Cavia porcellus RPL31, Uncharacterized protein

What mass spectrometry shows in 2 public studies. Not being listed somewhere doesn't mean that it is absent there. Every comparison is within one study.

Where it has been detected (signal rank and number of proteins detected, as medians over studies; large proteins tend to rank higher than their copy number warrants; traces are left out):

  choroid | rank 740 of 6700 (1 study)
  sclera | rank 1000 of 6100 (1 study)
  retina | rank 1100 of 6600 (1 study)

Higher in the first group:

  aortic constriction plus isoproterenol heart failure vs sham control [left ventricle free wall of guinea pig hearts]: 1.5× (n=4)